**Homo sapiens CCDC9B (Coiled-coil domain-containing protein 9B)**

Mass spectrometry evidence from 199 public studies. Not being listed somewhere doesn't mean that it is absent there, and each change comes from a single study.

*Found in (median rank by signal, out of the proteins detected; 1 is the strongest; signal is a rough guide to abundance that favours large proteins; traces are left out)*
- 143B cells — no. 180 of 4500 (1 study)
- K029A cells — no. 800 of 6300 (1 study)
- RCC4 cells — no. 960 of 6300 (1 study)
- SK-MEL-147 cells — no. 1300 of 8000 (1 study)
- choroid plexus organoids — no. 1400 of 6300 (1 study)
- BLM cells — no. 1600 of 7700 (1 study)
- LPS141 cells — no. 1600 of 6600 (1 study)
- luminal progenitor cells — no. 1600 of 5800 (1 study)
- EBC-1 cells — no. 1600 of 5000 (2 studies, 1200 to 2000)
- HLE-B3 cells — no. 1600 of 4600 (1 study)
- MIA PaCa-2 cells — no. 2000 of 6100 (3 studies, 1100 to 5800)
- BT-20 cells — no. 2400 of 8100 (1 study)
- kidney tubular epithelial cells — no. 2600 of 9200 (1 study)
- astrocytes (Homo sapiens with Severe acute respiratory syndrome coronavirus 2) — no. 2100 of 5600 (1 study)
- podocytes — no. 1500 of 2900 (1 study)
- HaCaT cells — no. 2300 of 7100 (4 studies, 1100 to 4400)
- ARPE-19 cells — no. 2500 of 8300 (1 study)
- 1BR3-hTERT cells — no. 2400 of 7400 (1 study)
- astrocytes (Homo sapiens with Human immunodeficiency virus 1 with Severe acute respiratory syndrome coronavirus 2) — no. 2100 of 5600 (1 study)
- myotubes — no. 2000 of 4800 (1 study)
- bronchial epithelial cells (Homo sapiens with Severe acute respiratory syndrome-related coronavirus) — no. 2200 of 5400 (1 study)
- platelets — no. 1800 of 3600 (2 studies, 1600 to 1900)
- hTERT RPE-1 cells — no. 2500 of 7100 (3 studies, 1700 to 2800)
- ABC-1 cells — no. 1700 of 3300 (1 study)
- bronchial epithelial cells — no. 2300 of 5500 (1 study)
- HT-1080 cells — no. 2800 of 8200 (3 studies, 2700 to 3200)
- astrocytes — no. 2200 of 4800 (2 studies, 2100 to 2300)
- RPE1 cells — no. 2300 of 5100 (2 studies)
- keratinocytes — no. 2000 of 4000 (2 studies, 1800 to 2300)
- Panc 10.05 cells — no. 2400 of 5500 (1 study)
- MD55A3 cells — no. 2900 of 7700 (1 study)
- LM2 cells — no. 2900 of 7400 (1 study)
- colon submucosa/wall — no. 1800 of 3000 (1 study)
- bronchial epithelial cells (Homo sapiens with Severe acute respiratory syndrome coronavirus 2) — no. 2400 of 5400 (1 study)
- A375 cells — no. 2700 of 6400 (8 studies, middle half 2300 to 3300)
- HFF-1 cells (Homo sapiens with Human betaherpesvirus 5) — no. 2400 of 5100 (1 study)
- SCC13 cells — no. 2200 of 4400 (1 study)
- myoblasts — no. 2000 of 3400 (1 study)
- myoblasts (Homo sapiens with Zika virus) — no. 2000 of 3300 (1 study)
- EA.hy926 cells — no. 3100 of 7900 (2 studies, 2600 to 3600)
- interventricular septum — no. 2600 of 5400 (1 study)
- dermal lymphatic endothelial cells — no. 2400 of 4600 (1 study)
- dermal fibroblasts — no. 2700 of 5700 (4 studies, 1400 to 5000)
- SK-OV-3 cells — no. 2300 of 3900 (1 study)
- OVCAR-8 cells — no. 3000 of 6600 (1 study)
- A431 cells — no. 3300 of 8000 (2 studies, 2400 to 4200)
- SNU-387 cells — no. 3000 of 6300 (2 studies, 2600 to 3300)
- A-498 cells — no. 3200 of 7400 (1 study)
- soleus muscle — no. 2900 of 5800 (1 study)
- GAMG cells — no. 3200 of 7000 (2 studies, 2700 to 3600)
- valve interstitial cells — no. 3300 of 7600 (1 study)
- proximal tubular epithelial cells — no. 3000 of 6400 (1 study)
- pancreatic cancer cell lines — no. 2300 of 3500 (1 study)
- MDA-MB-231 cells — no. 3000 of 6400 (15 studies, middle half 2400 to 3600)
- U2OS cells — no. 3400 of 7500 (8 studies, middle half 2800 to 3600)
- metastatic pancreatic ductal adenocarcinoma tumor — no. 3300 of 7000 (1 study)
- PEO1 cells — no. 3100 of 6300 (1 study)
- skeletal muscle — no. 2700 of 4700 (3 studies, 900 to 2800)
- urothelial cells (Homo sapiens with BK polyomavirus) — no. 3500 of 7500 (1 study)
- fibroblasts (Homo sapiens with Murine respirovirus) — no. 3500 of 7300 (1 study)
- RKO cells — no. 3500 of 7400 (1 study)
- NCI-H1975 cells — no. 3600 of 7900 (1 study)
- DKFZ-BT40 cells — no. 3100 of 5600 (1 study)
- renal proximal tubular epithelial cells — no. 3600 of 7500 (1 study)
- fibroblasts — no. 3500 of 7300 (1 study)
- hepatic stellate cells — no. 3300 of 6400 (1 study)
- urothelial cells — no. 3600 of 7500 (1 study)
- OKF6/TERT1 cells — no. 2700 of 4100 (1 study)
- HMC3 cells — no. 3700 of 8100 (2 studies, 3200 to 4300)
- pancreatic neuroendocrine neoplasm — no. 3500 of 7000 (1 study)
- skin fibroblasts — no. 2800 of 4500 (3 studies, 790 to 3800)
- bone marrow mesenchymal stromal cells — no. 3200 of 5800 (1 study)
- right atrium — no. 3000 of 5200 (1 study)
- SW1990 cells — no. 3600 of 7000 (1 study)
- HaCaT cells (Homo sapiens with Human alphaherpesvirus 1) — no. 3200 of 5800 (1 study)
- SUM159PT cells — no. 3500 of 6800 (2 studies, 2900 to 4100)
- renal proximal tubular epithelial cells (Homo sapiens with BK polyomavirus) — no. 3700 of 7500 (1 study)
- dental pulp stem cells — no. 2800 of 4400 (1 study)
- SNU-C5 cells (Homo sapiens with Escherichia coli) — no. 4100 of 9100 (1 study)
- PC-3 cells — no. 3600 of 6900 (5 studies, 2100 to 6000)
- SNU-C5 cells — no. 3900 of 8000 (1 study)
- lung microvascular endothelial cells — no. 3000 of 4600 (1 study)
- N/TERT-1 keratinocytes — no. 3700 of 6900 (1 study)
- U-87 MG cells — no. 4000 of 7900 (2 studies, 2800 to 5200)
- glioma stem cells — no. 4200 of 8500 (2 studies, 2600 to 5700)
- U251 cells — no. 3400 of 5400 (1 study)
- WM239A cells — no. 3900 of 7200 (1 study)
- TIG-3 cells — no. 3800 of 6700 (1 study)
- HCT116 cells — no. 4000 of 7400 (2 studies, 2200 to 5800)
- HFFF-TERT fibroblasts (Homo sapiens with Human betaherpesvirus 5) — no. 4100 of 7800 (1 study)
- LX-2 cells — no. 4000 of 7300 (2 studies, 3200 to 4900)
- PANC-1 cells — no. 4000 of 7200 (2 studies, 4000 to 4100)
- SKOV3-IP1 cells — no. 3800 of 6300 (1 study)
- HT-29 cells — no. 4700 of 9100 (3 studies, 2600 to 5200)
- HFF-1 cells — no. 4100 of 7200 (2 studies, 2800 to 5400)
- SW480 cells — no. 4600 of 8800 (2 studies, 3800 to 5400)
- MDA-MB-468 cells — no. 4600 of 8800 (2 studies, 3600 to 5600)
- pancreas — no. 3900 of 6400 (1 study)
- T24 cells — no. 4400 of 7700 (2 studies, 2700 to 6000)
- retinal pigment epithelium — no. 4200 of 7100 (1 study)
- peripheral blood mononuclear cells — no. 4100 of 6600 (1 study)
- IMR-90 cells — no. 4300 of 7500 (1 study)
- left ventricle — no. 4100 of 6700 (2 studies, 3900 to 4300)
- A375R cells — no. 3800 of 5600 (1 study)
- SK-MEL-28 cells — no. 5300 of 11000 (1 study)
- PSN1 cells — no. 4800 of 8900 (1 study)
- OV231 cells — no. 4400 of 7200 (1 study)
- cardiac endothelial cells — no. 4700 of 8400 (1 study)
- liver endothelial cells — no. 4700 of 8400 (1 study)
- pericytes (Homo sapiens with Severe acute respiratory syndrome coronavirus 2) — no. 4200 of 6500 (1 study)
- SNU-423 cells — no. 4200 of 6600 (1 study)
- HPAC cells — no. 4100 of 6100 (1 study)
- Hep3B2.1-7 cells — no. 4300 of 6600 (1 study)
- ovarian tumor — no. 4800 of 8100 (2 studies, 4300 to 5200)
- SK-MEL-2 cells — no. 4300 of 6600 (1 study)
- pericytes (Homo sapiens with Human immunodeficiency virus 1 with Severe acute respiratory syndrome coronavirus 2) — no. 4300 of 6500 (1 study)
- colon organoids — no. 4600 of 7500 (1 study)
- kidney endothelial cells — no. 4900 of 8500 (1 study)
- TT cells — no. 4900 of 8100 (1 study)
- MFM223 and MDA-MB-231 cells — no. 4500 of 6900 (1 study)
- aortic endothelial cells — no. 5000 of 8600 (1 study)
- mesangial cells — no. 4500 of 6800 (1 study)
- KM12 cells — no. 4500 of 6700 (1 study)
- lung endothelial cells — no. 5100 of 8500 (1 study)
- cultured breast cell line — no. 4700 of 6900 (1 study)
- MCF7 cells — no. 5100 of 8300 (1 study)
- SU.86.86 cells — no. 5000 of 7900 (1 study)
- brain endothelial cells — no. 5300 of 8500 (1 study)
- KYSE-270 cells — no. 5200 of 8300 (1 study)
- MCF10A cells — no. 5300 of 8400 (2 studies, 5100 to 5500)
- mammary xenograft tumor (Homo sapiens with Mus musculus) — no. 5300 of 8300 (1 study)
- 1321N1 cells — no. 6000 of 11000 (1 study)
- HEK293 cells — no. 6200 of 11000 (1 study)
- D283 Med cells — no. 5900 of 9600 (1 study)
- blood outgrowth endothelial cells — no. 5700 of 8300 (1 study)
- LS180 cells — no. 6600 of 11000 (1 study)
- A549 cells (Homo sapiens with Influenza A virus) — no. 5900 of 8600 (1 study)

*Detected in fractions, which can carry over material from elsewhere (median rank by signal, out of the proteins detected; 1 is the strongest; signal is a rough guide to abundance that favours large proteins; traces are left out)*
- RPE1 cells, chromatin — no. 820 of 4600 (1 study)
- HCT116 cells, nucleus — no. 840 of 3500 (1 study)
- IMR-90 cells, insoluble fraction — no. 2200 of 7300 (1 study)

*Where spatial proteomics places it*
- nucleus — U2OS cells

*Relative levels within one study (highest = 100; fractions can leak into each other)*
- central nervous system cancer cell lines 100, thyroid cancer cells 91, pancreas cancer cell lines 74, kidney cancer cell lines 61, down to haematopoietic and lymphoid cancer cell lines 8
- HCC1937 cells 100, HCC1954 cells 65, HCC1187 cells 56, SK-BR-3 cells 51, down to MCF7 cells 21
- SUM149PT cells 100, BT-20 cells 68, HCC38 cells 43, HCC1143 cells 39, down to CAL-51 cells 18
- HCC1937 cells 100, HCC2157 cells 61, MDA-MB-468 cells 58, MDA-MB-231 cells 53, down to BT-549 cells 19
- HT-29 cells 100, RKO cells 7, induced pluripotent stem cells 6
- G-361 cells 100, A375 cells 72, RPMI-7951 cells 67, SK-MEL-3 cells 54, down to SK-MEL-1 cells 6
- SUP-B15 cells 100, TMD5 cells 88, BE-13 cells 48, KOPN-8 cells 44, down to 697 cells 12
- RPE1 cells 100, U2OS cells 42, HCT116 cells 4, HEK293T cells 2
- SNU-387 cells 100, PH5CH hepatocytes 72, Hep3B cells 27, HLF cells 20, down to HepG2 cells 3
- LPS141 cells 100, SK-MEL-147 cells 67, BLM cells 48, A431 cells 28, down to NCI-H1975 cells 13
- Panc 10.05 cells 100, SW1990 cells 47, HPAC cells 32, PANC-1 cells 30, down to AsPC-1 cells 5
- SNU-387 cells 100, PH5CM-LTb1 cells 94, PH5CH-LTm cells 81, PH5CH cells 72, down to HepG2 cells 3
- fractions of MDA-MB-231 cells: motile vesicles 100, large extracellular vesicles 97, blebbisomes 51, small extracellular vesicles 13

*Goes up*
- osteogenic induction for 14 days vs growth medium (day 0), control shRNA cells, in human ASC/TERT1 adipose-derived mesenchymal stem cells carrying a control shRNA vector: 3.3× (n=3)
- 3D culture vs 2D culture, in human C3A hepatocellular carcinoma cells: 1.8× (n=3)
- SARS-CoV-2 infection (24 h) vs mock, in human Calu-3 cells: 1.4× (n=3)
- neoplastic parenchyma vs histologically healthy acinar parenchyma, in microdissected parenchymal regions of pancreas from pancreatic ductal adenocarcinoma patients: 17× (n=9)
- gefitinib-resistant HCC827/GR vs parental HCC827, in human HCC827 lung adenocarcinoma cells: quantified only in GR resistant (n=3)
- Torin2 (24 h) vs DMSO, in human HMC3 microglial cells: 1.6× (n=3)
- ionizing radiation-induced senescence vs proliferating cells, in human hTERT RPE-1 retinal pigment epithelial cells: 1.7× (n=4)
- replicative senescent vs proliferative, in NP-40-insoluble fraction of human IMR90 lung fibroblasts: 1.6× (n=4)
- replicative senescent vs proliferative, in NP-40-soluble fraction of human IMR90 lung fibroblasts: 1.5× (n=4)
- chronic BRAF-inhibitor resistant vs parental, both DMSO-treated, in human K029A melanoma cells: 39× (n=3)
- differentiation day 2 (48 h) vs proliferating myoblasts (day -1), in immortalized human KM155C25 skeletal muscle satellite cells: 1.4× (n=3)
- differentiation day 3 (72 h) vs proliferating myoblasts (day -1), in immortalized human KM155C25 skeletal muscle satellite cells: 1.6× (n=3)
- differentiation day 4 (96 h) vs proliferating myoblasts (day -1), in immortalized human KM155C25 skeletal muscle satellite cells: 1.8× (n=3)
- 10 nM R1881 vs ethanol vehicle, in human LNCaP cells grown in charcoal-stripped serum medium: 1.6× (n=3)
- TGF-β1 (10 days) vs untreated, in human MCF10A cells: 3× (n=2)
- palbociclib (7 days) vs DMSO, in serum-containing medium, in human MDA-MB-231 breast cancer cells: 1.4× (n=2)
- palbociclib (7 days) vs DMSO, serum-free medium for the last 24 h, in human MDA-MB-231 breast cancer cells: 1.4× (n=3)
- palbociclib (7 days) vs DMSO, in serum-free culture medium of human MDA-MB-231 breast cancer cells: 1.6× (n=3)
- MDA-MB-231 triple-negative breast cancer cells vs non-tumorigenic MCF-10A cells, in human MDA-MB-231 breast cancer cells vs human MCF-10A breast epithelial cells: 5.7× (n=9)
- PC3 prostate cancer cells vs benign RWPE-1 cells, both in MEM, in human PC3 prostate cancer cells vs human RWPE-1 benign prostate epithelial cells: 3.1× (n=3)
- enlarged cells vs contact-inhibited cells, both in palbociclib for 6 days, in human RPE1 cells arrested in G1 with palbociclib: 1.4× (n=3)
- FT671 vs DMSO, undifferentiated, in human SH-SY5Y neuroblastoma cells: quantified only in Undiff FT671 (n=3)
- differentiation for 10 days vs undifferentiated, wild type, in human SH-SY5Y neuroblastoma cells: 2.1× (n=3)
- 500 nM decitabine vs untreated, in human SKOV3-IP1 ovarian cancer cells: 1.5× (n=3)
- temozolomide for 6 days vs untreated, in human U251 glioblastoma cells under continuous temozolomide treatment: 1.9× (n=5)
- temozolomide for 10 days vs untreated, in human U251 glioblastoma cells under continuous temozolomide treatment: 2.1× (n=5)
- temozolomide for 13 days vs untreated, in human U251 glioblastoma cells under continuous temozolomide treatment: 1.7× (n=5)
- laminar shear stress vs static, in human umbilical vein endothelial cells (HUVEC) cultured under flow or static conditions: 2× (n=4)
- 1 nM R1881 for 28 h vs DMSO, in human VCaP prostate cancer cells after 2 days in hormone-deprived medium: 1.5× (n=3)
- aging vs control, in human WI-38 fibroblast cells: 2.1×

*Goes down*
- 22Rv1 prostate cancer cells vs benign RWPE-1 cells, both in MEM, in human 22Rv1 prostate cancer cells vs human RWPE-1 benign prostate epithelial cells: quantified only in RWPE-1 MEM (n=3)
- differentiated cells vs stem cells, in differentiated epithelial cells of human colon organoids grown in vitro vs stem cells of human colon organoids grown in vitro: 2.2× (n=3)
- Torin plus CK2 inhibitor vs Torin alone, in cultured human cells (FamC set): 1.3× (n=4)
- conversion into adipocyte-like cells vs non-converted fibroblasts, in normal human dermal fibroblasts cultured in vitro: 2.9× (n=6)
- rosiglitazone vs solvent control, in adipocytes differentiated in culture from stromal vascular fraction cells of human subcutaneous adipose tissue: 2.6× (n=7)
- embryoid body differentiation vs undifferentiated stem cells, in embryoid bodies differentiated from human HS980 embryonic stem cells vs human HS980 embryonic stem cells: 1.4× (n=3)
- 5 µM FRB44 vs untreated, in patient-derived GNS166 glioma stem cells cultured as adherent neural stem cell cultures: 1.7× (n=4)
- 5 µM FRB56 vs untreated, in patient-derived GNS166 glioma stem cells cultured as adherent neural stem cell cultures: 2× (n=4)
- RSL3 vs vehicle (DMSO), in human HT-1080 fibrosarcoma cells: 1.4× (n=3)
- iPSC 201B7 vs parental dermal fibroblasts, in human induced pluripotent stem cells 201B7 vs human dermal fibroblasts HDF1388 in culture: quantified only in Fibroblasts (n=3)
- large cell neuroendocrine carcinoma vs adenocarcinoma, in early-stage non-small cell lung cancer tumours: 1.5× (n=10)
- RMC-7977 (168 h) vs DMSO, in human PANC-1 pancreatic cancer cells: 1.5× (n=3)
- 5 uM brequinar (24 h) vs DMSO, in human PaTu-8988T pancreatic cancer cells: 1.3× (n=3)
- 10 µM TBBPA vs DMSO (4 days), in in vitro differentiated human SGBS adipocytes: 2× (n=4)
- 10 µM TBBPS vs DMSO (4 days), in in vitro differentiated human SGBS adipocytes: 2× (n=4)
- rosiglitazone vs DMSO (8 days), in in vitro differentiated human SGBS adipocytes: 2.2× (n=3)
- 10 µM TBBPA vs DMSO (8 days), in in vitro differentiated human SGBS adipocytes: 2.7× (n=4); this study has 3 more such comparisons

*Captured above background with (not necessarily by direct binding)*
- GFP-ELOF1 pull-down vs GFP alone, after UV, in GFP pull-downs from chromatin-enriched fractions of human cells: 2.5× (n=4)
- mutant GFP-ELOF1 pull-down vs GFP alone, untreated, in GFP pull-downs from chromatin-enriched fractions of human cells: 2.5× (n=4)
- mutant GFP-ELOF1 pull-down vs GFP alone, after UV, in GFP pull-downs from chromatin-enriched fractions of human cells: 7.5× (n=4)
- PLK1-3HA pull-down vs control pull-down, in anti-HA pull-downs from human cultured cells arrested in mitosis with nocodazole and treated with BI-2536: 6.7× (n=6)
- 2'MOE phosphorothioate SSO pull-down vs beads alone, in streptavidin bead pull-downs from lysates of differentiated human KM571 muscle cells: quantified only in 2'MOE SSO (n=3)
- tcDNA phosphorothioate SSO pull-down vs beads alone, in streptavidin bead pull-downs from lysates of differentiated human KM571 muscle cells: quantified only in tcDNA SSO (n=3)
- tcDNA TSB-C1 pull-down vs beads alone, in streptavidin bead pull-downs from lysates of differentiated human KM571 muscle cells: quantified only in tcDNA TSB-C1 (n=3)
- tcDNA TSB-T3 pull-down vs beads alone, in streptavidin bead pull-downs from lysates of differentiated human KM571 muscle cells: quantified only in tcDNA TSB-T3 (n=3)
- SRSF7-GFP pull-down vs GFP alone, both with DMSO-free untreated cells, in anti-GFP pull-downs from human MDA-MB-231 cells expressing SRSF7-GFP vs anti-GFP pull-downs from human MDA-MB-231 cells expressing GFP: 7.1× (n=4)
- PARP1-GFP pull-down vs GFP alone, both UV-C irradiated, in anti-GFP pull-downs from human U2OS (FRT) cells expressing GFP-tagged proteins: 3× (n=4)
- MCL1 pull-down vs control IgG, in control siRNA cells, in immunoprecipitates from human U2OS cells: 59× (n=3)
- MCL1 pull-down vs control IgG, in HUWE1 siRNA cells, in immunoprecipitates from human U2OS cells: quantified only in MCL1 IP, HUWE1 knockdown (n=3)
- MX2-TurboID fusion vs TurboID released from MX2 (T2A control), no interferon, in streptavidin pull-downs of biotinylated proteins from human U87-MG cells expressing doxycycline-induced MX2 constructs with TurboID: 2.6× (n=4)
- MX2-TurboID fusion vs TurboID released from MX2 (T2A control), both infected with HSV-1, in streptavidin pull-downs of biotinylated proteins from human U87-MG cells expressing doxycycline-induced MX2 constructs with TurboID: 4.9× (n=4)

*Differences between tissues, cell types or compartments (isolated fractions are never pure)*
- HepG2 cells vs PH5CH hepatocytes, in Homo sapiens: 27× lower (n=3)
- HLE cells vs PH5CH hepatocytes, in Homo sapiens: 6.8× lower (n=3)
- HT-29 cells vs iPSCs, in Homo sapiens: 18× higher (n=3)
- MoVes vs small EVs, in extracellular vesicles from human MDA-MB-231 breast cancer cells: 6.1× higher (n=3)
- fibroblast-like synoviocytes vs mesenchymal stromal cells, in Homo sapiens: 2.9× lower (n=5)

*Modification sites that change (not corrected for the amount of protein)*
- S193 phosphorylation (Q6ZUT6): 10% serum (10 min) vs untreated, in human HaCaT cells: 1.6× lower (n=4)
- S193 phosphorylation (Q6ZUT6): monkeypox virus infection (12 h) vs mock, in human foreskin fibroblast HFF-1 cells: 1.7× lower (n=5)
- S193 phosphorylation (Q6ZUT6): 10% serum (10 min) vs untreated, in human ML-1 cells: 2.3× lower (n=4)
- S193 phosphorylation (Q6ZUT6): DYRK1B-SFB overexpression (doxycycline, 36 h) vs DYRK1B control line, in human RPE1 epithelial cells: 1.8× lower (n=2)
- S193 phosphorylation (Q6ZUT6): DYRK1A(WT)-SFB overexpression vs parental, in human RPE-1 retinal pigment epithelial cells: 1.6× lower (n=4)
- S193 phosphorylation (Q6ZUT6): kinase-dead DYRK1A(K188R)-SFB vs wild-type DYRK1A-SFB overexpression, in human RPE-1 retinal pigment epithelial cells: 1.4× higher (n=4)
- S201 phosphorylation (Q6ZUT6): okadaic acid vs untreated, in human retinal pigment epithelial cells: 1.3× lower (n=3)
- S201 phosphorylation (Q6ZUT6): 2 µM rosiglitazone vs solvent control, in differentiated human SGBS adipocytes at day 12: 2.3× higher (n=4)
- S201 phosphorylation (Q6ZUT6): differentiated adipocytes (solvent) vs preadipocytes, in differentiated human SGBS adipocytes at day 12 vs human SGBS preadipocytes: 3.4× lower (n=4)
- S201 phosphorylation (Q6ZUT6): MRTX1257 (72 h) vs DMSO, in human SW837 colorectal cancer cells: 1.4× higher (n=4)
- S364 phosphorylation (Q6ZUT6): cisplatin for 24 h vs untreated, V5-CT45 cells, in human OVCAR5 ovarian cancer cells: quantified only in CT45 cisplatin 24h (n=4)
- S387 phosphorylation (Q6ZUT6): 10% serum (10 min) vs untreated, in human ML-1 cells: 2.4× lower (n=4)
- S387 phosphorylation (Q6ZUT6): USP7 inhibitor (2 h) vs untreated, in human retinal pigment epithelial cells: 1.6× higher (n=3)
- S387 phosphorylation (Q6ZUT6): USP7 inhibitor (4 h) vs untreated, in human retinal pigment epithelial cells: 1.8× higher (n=2)
- S392 phosphorylation (Q6ZUT6): MRTX1257 (24 h) vs DMSO, in human MIA PaCa-2 pancreatic cancer cells: 1.3× lower (n=4)
- S392 phosphorylation (Q6ZUT6): cisplatin for 24 h vs untreated, V5 control cells, in human OVCAR5 ovarian cancer cells: 2.9× lower (n=4)
- S392 phosphorylation (Q6ZUT6): USP7 inhibitor (2 h) vs untreated, in human retinal pigment epithelial cells: 1.4× higher (n=3)
- S392 phosphorylation (Q6ZUT6): USP7 inhibitor (4 h) vs untreated, in human retinal pigment epithelial cells: 1.6× higher (n=2)
- S392 phosphorylation (Q6ZUT6): okadaic acid vs untreated, in human retinal pigment epithelial cells: 1.7× higher (n=3)
- S392 phosphorylation (Q6ZUT6): DYRK1A(WT)-SFB overexpression vs parental, in human RPE-1 retinal pigment epithelial cells: 2× lower (n=4)
- S392 phosphorylation (Q6ZUT6): kinase-dead DYRK1A(K188R)-SFB vs wild-type DYRK1A-SFB overexpression, in human RPE-1 retinal pigment epithelial cells: 2.7× higher (n=4)
- S411 phosphorylation (Q6ZUT6): 10% serum (10 min) vs untreated, in human HaCaT cells: 44× higher (n=4)
- S411 phosphorylation (Q6ZUT6): USP7 inhibitor (2 h) vs untreated, in human retinal pigment epithelial cells: 1.4× higher (n=3)
- S411 phosphorylation (Q6ZUT6): MRTX1257 (72 h) vs DMSO, in human SW837 colorectal cancer cells: 1.6× higher (n=4)
- S448 phosphorylation (Q6ZUT6): okadaic acid vs untreated, in human retinal pigment epithelial cells: 2× higher (n=3)
- S55 phosphorylation (Q6ZUT6): copanlisib (24 h) vs vehicle control (24 h), in human pancreatic ductal adenocarcinoma cells: 2× higher (n=3)
- S55 phosphorylation (Q6ZUT6): copanlisib plus subasumstat (24 h) vs vehicle control (24 h), in human pancreatic ductal adenocarcinoma cells: 1.9× higher (n=3)
- S55 phosphorylation (Q6ZUT6): USP7 inhibitor (2 h) vs untreated, in human retinal pigment epithelial cells: 1.3× higher (n=3)
- S55 phosphorylation (Q6ZUT6): USP7 inhibitor (4 h) vs untreated, in human retinal pigment epithelial cells: 1.7× higher (n=2)
- S55 phosphorylation (Q6ZUT6): okadaic acid vs untreated, in human retinal pigment epithelial cells: 1.7× higher (n=3)
- S55 phosphorylation (Q6ZUT6): DYRK1B-SFB overexpression (doxycycline, 36 h) vs DYRK1B control line, in human RPE1 epithelial cells: 1.6× higher (n=2)
- S55 phosphorylation (Q6ZUT6): kinase-dead DYRK1A(K188R)-SFB vs wild-type DYRK1A-SFB overexpression, in human RPE-1 retinal pigment epithelial cells: 1.6× lower (n=4)
- S55 phosphorylation (Q6ZUT6): MRTX1257 (24 h) vs DMSO, in human SW837 colorectal cancer cells: 1.5× higher (n=4)
- S55 phosphorylation (Q6ZUT6): MRTX1257 (72 h) vs DMSO, in human SW837 colorectal cancer cells: 1.6× higher (n=4)
- T204 phosphorylation (Q6ZUT6): DYRK1B-SFB overexpression (doxycycline, 36 h) vs DYRK1B control line, in human RPE1 epithelial cells: 1.5× higher (n=2)